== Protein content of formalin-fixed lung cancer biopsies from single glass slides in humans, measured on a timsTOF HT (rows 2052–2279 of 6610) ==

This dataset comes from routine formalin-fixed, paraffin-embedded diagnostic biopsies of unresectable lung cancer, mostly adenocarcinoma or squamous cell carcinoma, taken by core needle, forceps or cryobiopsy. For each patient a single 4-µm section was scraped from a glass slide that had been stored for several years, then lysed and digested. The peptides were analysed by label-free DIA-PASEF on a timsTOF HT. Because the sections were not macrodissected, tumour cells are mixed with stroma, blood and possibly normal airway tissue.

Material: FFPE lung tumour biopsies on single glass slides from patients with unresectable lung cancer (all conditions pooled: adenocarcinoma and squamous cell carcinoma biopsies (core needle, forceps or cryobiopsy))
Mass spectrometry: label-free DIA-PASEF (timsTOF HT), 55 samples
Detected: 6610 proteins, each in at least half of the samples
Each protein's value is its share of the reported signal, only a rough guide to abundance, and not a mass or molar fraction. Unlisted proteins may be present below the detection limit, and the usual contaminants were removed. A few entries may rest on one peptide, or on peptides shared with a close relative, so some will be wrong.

symbol,description,share (ppm),seen_in
RAB5IF,GEL complex subunit OPTI,75,43/55
IPO9,Importin-9,75,55/55
NCBP1,Nuclear cap-binding protein subunit 1,75,55/55
COL7A1,Collagen alpha-1(VII) chain,75,50/55
METAP2,Methionine aminopeptidase 2,75,55/55
PSMD9,26S proteasome non-ATPase regulatory subunit 9,75,53/55
TIMM10,Mitochondrial import inner membrane translocase subunit Tim10,75,55/55
PAPSS2,Bifunctional 3'-phosphoadenosine 5'-phosphosulfate synthase 2,75,55/55
HMOX2,Heme oxygenase 2,75,55/55
WDR82,WD repeat-containing protein 82,75,53/55
ACOX1,Peroxisomal acyl-coenzyme A oxidase 1,75,55/55
SLC27A2,Long-chain fatty acid transport protein 2,75,49/55
ROCK2,Rho-associated protein kinase 2,75,55/55
PACSIN2,Protein kinase C and casein kinase substrate in neurons protein 2,75,55/55
MYO18A,myosin XVIIIA,75,55/55
PITPNA,Phosphatidylinositol transfer protein alpha isoform,74,55/55
NFKB1,Nuclear factor NF-kappa-B p105 subunit,74,55/55
UBL4A,Ubiquitin-like protein 4A,74,55/55
PRPF31,U4/U6 small nuclear ribonucleoprotein Prp31,74,55/55
TKFC,Triokinase/FMN cyclase,74,55/55
PPP4R3A,Serine/threonine-protein phosphatase 4 regulatory subunit 3A,74,53/55
RRM2,Ribonucleoside-diphosphate reductase subunit M2,74,50/55
TRIQK,Triple QxxK/R motif-containing protein,74,48/55
ATP13A1,Endoplasmic reticulum transmembrane helix translocase,74,55/55
YARS2,"Tyrosine--tRNA ligase, mitochondrial",74,55/55
ITGB5,Integrin beta-5,74,55/55
CLPP,"ATP-dependent Clp protease proteolytic subunit, mitochondrial",74,55/55
COPS3,COP9 signalosome complex subunit 3,74,55/55
MARCKSL1,MARCKS-related protein,74,55/55
TSFM,"Elongation factor Ts, mitochondrial",74,55/55
ENG,Endoglin,74,54/55
DLG1,Disks large homolog 1,74,55/55
LSP1,Lymphocyte-specific protein 1,74,55/55
RAB5B,Ras-related protein Rab-5B,74,55/55
TOMM6,Mitochondrial import receptor subunit TOM6 homolog,74,54/55
OLFML3,Olfactomedin-like protein 3,74,52/55
CUL3,Cullin-3,74,55/55
ATP5PF,"ATP synthase peripheral stalk subunit F6, mitochondrial",74,55/55
RTF1,RNA polymerase-associated protein RTF1 homolog,74,54/55
GLS,"Glutaminase kidney isoform, mitochondrial",74,55/55
IWS1,Protein IWS1 homolog,74,55/55
USP39,Ubiquitin carboxyl-terminal hydrolase 39,74,55/55
POLR2E,"DNA-directed RNA polymerases I, II, and III subunit RPABC1",74,55/55
PPFIBP1,Liprin-beta-1,74,53/55
HLA-C,"HLA class I histocompatibility antigen, C alpha chain",74,54/55
ZC3HC1,Zinc finger C3HC-type protein 1,74,54/55
DNAJA3,"DnaJ homolog subfamily A member 3, mitochondrial",74,55/55
CAVIN2,Caveolae-associated protein 2,73,55/55
RPS6KA3,Ribosomal protein S6 kinase alpha-3,73,55/55
LRRFIP1,Leucine-rich repeat flightless-interacting protein 1,73,55/55
SEC63,Translocation protein SEC63 homolog,73,55/55
SLFN5,Schlafen family member 5,73,53/55
OPA1,"Dynamin-like GTPase OPA1, mitochondrial",73,55/55
YKT6,Synaptobrevin homolog YKT6,73,55/55
WASHC4,WASH complex subunit 4,73,55/55
PGM5,Phosphoglucomutase-like protein 5,73,49/55
PHYKPL,5-phosphohydroxy-L-lysine phospho-lyase,73,52/55
MRPL3,Large ribosomal subunit protein uL3m,73,54/55
ALOX5AP,Arachidonate 5-lipoxygenase-activating protein,73,52/55
RAI14,Ankycorbin,73,54/55
MRPL27,Large ribosomal subunit protein bL27m,73,46/55
AGFG1,Arf-GAP domain and FG repeat-containing protein 1,73,55/55
NRBP1,Nuclear receptor-binding protein,73,55/55
LGALS9,Galectin-9,73,48/55
MTM1,Myotubularin,73,55/55
SMARCA4,SWI/SNF-related matrix-associated actin-dependent regulator of chromatin subfamily A member 4,73,53/55
ADPRS,ADP-ribosylhydrolase ARH3,73,55/55
TM9SF4,Transmembrane 9 superfamily member 4,73,55/55
ABCD3,ATP-binding cassette sub-family D member 3,73,55/55
CUL4A,Cullin-4A,73,55/55
ERGIC3,Endoplasmic reticulum-Golgi intermediate compartment protein 3,73,55/55
SORCS2,VPS10 domain-containing receptor SorCS2,73,38/55
TXNRD2,"Thioredoxin reductase 2, mitochondrial",73,55/55
PLIN2,Perilipin-2,73,42/55
SELENOH,Selenoprotein H,73,49/55
PURA,Transcriptional activator protein Pur-alpha,73,55/55
ABI3,ABI gene family member 3,72,51/55
DARS2,"Aspartate--tRNA ligase, mitochondrial",72,55/55
IRAK4,Interleukin-1 receptor-associated kinase 4,72,52/55
LYPLAL1,Lysophospholipase-like protein 1,72,52/55
ARHGAP25,Rho GTPase-activating protein 25,72,54/55
EIF2B1,Translation initiation factor eIF2B subunit alpha,72,55/55
GALNT1,Polypeptide N-acetylgalactosaminyltransferase 1,72,55/55
LSM6,U6 snRNA-associated Sm-like protein LSm6,72,53/55
SCRN1,Secernin-1,72,55/55
RAB11FIP1,Rab11 family-interacting protein 1,72,55/55
PLP2,Proteolipid protein 2,72,38/55
BET1L,BET1-like protein,72,54/55
HAT1,Histone acetyltransferase type B catalytic subunit,72,55/55
OAF,Out at first protein homolog,72,49/55
RPS15,Small ribosomal subunit protein uS19,72,55/55
DYNC1LI1,Cytoplasmic dynein 1 light intermediate chain 1,72,55/55
PEF1,Peflin,72,55/55
ACOT8,Acyl-coenzyme A thioesterase 8,72,55/55
PIP4K2A,Phosphatidylinositol 5-phosphate 4-kinase type-2 alpha,72,55/55
ITPR3,"Inositol 1,4,5-trisphosphate-gated calcium channel ITPR3",72,54/55
NOL9,Polynucleotide 5'-hydroxyl-kinase NOL9,72,55/55
OAS3,2'-5'-oligoadenylate synthase 3,72,55/55
ACAP2,"Arf-GAP with coiled-coil, ANK repeat and PH domain-containing protein 2",72,55/55
PMVK,Phosphomevalonate kinase,72,55/55
POLR2B,DNA-directed RNA polymerase II subunit RPB2,72,55/55
GOSR1,Golgi SNAP receptor complex member 1,72,55/55
ACADSB,"Short/branched chain specific acyl-CoA dehydrogenase, mitochondrial",72,55/55
WASHC5,WASH complex subunit 5,72,55/55
PTPN23,Tyrosine-protein phosphatase non-receptor type 23,71,55/55
LSM7,U6 snRNA-associated Sm-like protein LSm7,71,55/55
COL5A1,Collagen alpha-1(V) chain,71,53/55
CRTAP,Cartilage-associated protein,71,54/55
UCHL1,Ubiquitin carboxyl-terminal hydrolase isozyme L1,71,51/55
NUP205,Nuclear pore complex protein Nup205,71,55/55
CD163,Scavenger receptor cysteine-rich type 1 protein M130,71,55/55
POMGNT2,"Protein O-linked-mannose beta-1,4-N-acetylglucosaminyltransferase 2",71,41/55
CHCHD1,Small ribosomal subunit protein mS37,71,47/55
PEPD,Xaa-Pro dipeptidase,71,55/55
ANK3,Ankyrin-3,71,53/55
CRYAB,Alpha-crystallin B chain,71,54/55
SUGT1,Protein SGT1 homolog,71,55/55
DLAT,"Dihydrolipoyllysine-residue acetyltransferase component of pyruvate dehydrogenase complex, mitochondrial",71,55/55
GFUS,GDP-L-fucose synthase,71,55/55
PABPC4,Polyadenylate-binding protein 4,71,55/55
ITGA6,Integrin alpha-6,71,55/55
DDX19A,ATP-dependent RNA helicase DDX19A,71,49/55
MSI2,RNA-binding protein Musashi homolog 2,71,55/55
H6PD,GDH/6PGL endoplasmic bifunctional protein,71,55/55
HSD17B11,Estradiol 17-beta-dehydrogenase 11,71,55/55
LSM12,Protein LSM12,71,55/55
DDAH1,"N(G),N(G)-dimethylarginine dimethylaminohydrolase 1",71,54/55
IFI30,Gamma-interferon-inducible lysosomal thiol reductase,71,54/55
MRPS7,Small ribosomal subunit protein uS7m,71,52/55
PALM2AKAP2,PALM2-AKAP2 fusion protein,71,54/55
MRPL15,Large ribosomal subunit protein uL15m,71,55/55
NPM3,Nucleoplasmin-3,71,55/55
TRADD,Tumor necrosis factor receptor type 1-associated DEATH domain protein,70,55/55
STRN,Striatin,70,55/55
CLIP1,CAP-Gly domain-containing linker protein 1,70,55/55
OSBP,Oxysterol-binding protein 1,70,55/55
RFC4,Replication factor C subunit 4,70,55/55
RCN2,Reticulocalbin-2,70,55/55
REXO2,"Oligoribonuclease, mitochondrial",70,53/55
ASH2L,Set1/Ash2 histone methyltransferase complex subunit ASH2,70,54/55
GOLM1,Golgi membrane protein 1,70,54/55
NUP214,Nuclear pore complex protein Nup214,70,55/55
TRMT10C,tRNA methyltransferase 10 homolog C,70,54/55
AGPAT3,1-acyl-sn-glycerol-3-phosphate acyltransferase gamma,70,53/55
EIF3H,Eukaryotic translation initiation factor 3 subunit H,70,55/55
RBX1,E3 ubiquitin-protein ligase RBX1,70,53/55
IDH3B,"Isocitrate dehydrogenase [NAD] subunit beta, mitochondrial",70,55/55
SNF8,Vacuolar-sorting protein SNF8,70,55/55
IL18,Interleukin-18,70,52/55
GALNT2,Polypeptide N-acetylgalactosaminyltransferase 2,70,55/55
DNAJC9,DnaJ homolog subfamily C member 9,70,55/55
RBP1,Retinol-binding protein 1,70,51/55
BIN2,Bridging integrator 2,70,55/55
PPT1,Palmitoyl-protein thioesterase 1,70,54/55
GMPR2,GMP reductase 2,69,51/55
DDT,D-dopachrome decarboxylase,69,47/55
GRSF1,G-rich sequence factor 1,69,55/55
EBNA1BP2,Probable rRNA-processing protein EBP2,69,55/55
SNTB1,Beta-1-syntrophin,69,55/55
OSGEP,tRNA N6-adenosine threonylcarbamoyltransferase,69,55/55
AKR7A2,Aflatoxin B1 aldehyde reductase member 2,69,55/55
DPP4,Dipeptidyl peptidase 4,69,48/55
LZIC,Protein LZIC,69,55/55
FLII,Protein flightless-1 homolog,69,55/55
CDKN2AIP,CDKN2A-interacting protein,69,55/55
COX17,Cytochrome c oxidase copper chaperone,69,52/55
MAN2A1,Alpha-mannosidase 2,69,55/55
COA6,Cytochrome c oxidase assembly factor 6 homolog,69,53/55
APOL2,Apolipoprotein L2,69,55/55
TAOK3,Serine/threonine-protein kinase TAO3,69,55/55
VRK1,Serine/threonine-protein kinase VRK1,69,55/55
ERI3,ERI1 exoribonuclease 3,69,44/55
UBXN7,UBX domain-containing protein 7,69,55/55
MRPL39,Large ribosomal subunit protein mL39,69,55/55
MRPS2,Small ribosomal subunit protein uS2m,69,46/55
SORBS3,Vinexin,69,54/55
FEZF2,Fez family zinc finger protein 2,69,50/55
ABCC1,Multidrug resistance-associated protein 1,69,55/55
CHMP6,Charged multivesicular body protein 6,69,55/55
CEP131,Centrosomal protein of 131 kDa,69,50/55
FNBP1,Formin-binding protein 1,69,55/55
PITHD1,PITH domain-containing protein 1,69,55/55
MYO1G,Unconventional myosin-Ig,69,55/55
LSS,Lanosterol synthase,69,55/55
UAP1L1,UDP-N-acetylhexosamine pyrophosphorylase-like protein 1,69,51/55
NUP35,Nucleoporin NUP35,69,55/55
SERPINB2,Plasminogen activator inhibitor 2,69,42/55
DDX27,Probable ATP-dependent RNA helicase DDX27,69,55/55
CNPY3,Protein canopy homolog 3,68,52/55
DNAJC13,DnaJ homolog subfamily C member 13,68,55/55
ZNF512,Zinc finger protein 512,68,55/55
NDUFA8,NADH dehydrogenase [ubiquinone] 1 alpha subcomplex subunit 8,68,55/55
LACTB,"Serine beta-lactamase-like protein LACTB, mitochondrial",68,54/55
C7orf50,chromosome 7 open reading frame 50,68,53/55
RABL6,Rab-like protein 6,68,55/55
PAF1,RNA polymerase II-associated factor 1 homolog,68,55/55
HEATR1,HEAT repeat-containing protein 1,68,54/55
C11orf58,chromosome 11 open reading frame 58,68,55/55
SLC25A4,ADP/ATP translocase 1,68,54/55
TMEM50A,Transmembrane protein 50A,68,55/55
PACSIN3,Protein kinase C and casein kinase substrate in neurons protein 3,68,53/55
EMC4,ER membrane protein complex subunit 4,68,55/55
NOP2,28S rRNA (cytosine(4447)-C(5))-methyltransferase,68,55/55
CNPY4,Protein canopy homolog 4,68,55/55
SNRPB2,U2 small nuclear ribonucleoprotein B'',68,55/55
CTSS,Cathepsin S,68,50/55
PECAM1,Platelet endothelial cell adhesion molecule,68,55/55
MYO1E,Unconventional myosin-Ie,68,55/55
PKN2,Serine/threonine-protein kinase N2,68,55/55
NUDCD2,NudC domain-containing protein 2,68,55/55
MRPS18B,Small ribosomal subunit protein mS40,67,54/55
SUPT5H,Transcription elongation factor SPT5,67,55/55
SULT1A1,Sulfotransferase 1A1,67,49/55
GLA,Alpha-galactosidase A,67,55/55
WASL,Actin nucleation-promoting factor WASL,67,55/55
OAS2,2'-5'-oligoadenylate synthase 2,67,55/55
GOLM2,Protein GOLM2,67,55/55
AP1S2,AP-1 complex subunit sigma-2,67,55/55
RNPS1,RNA-binding protein with serine-rich domain 1,67,55/55
VPS37C,Vacuolar protein sorting-associated protein 37C,67,53/55
DPF2,Zinc finger protein ubi-d4,67,53/55
GPX8,Probable glutathione peroxidase 8,67,54/55
STX4,Syntaxin-4,67,55/55
FEN1,Flap endonuclease 1,67,54/55
PPP1R13L,RelA-associated inhibitor,67,55/55
CAPS,Calcyphosin,67,41/55
GMDS,"GDP-mannose 4,6 dehydratase",67,55/55
MRPL16,Large ribosomal subunit protein uL16m,67,55/55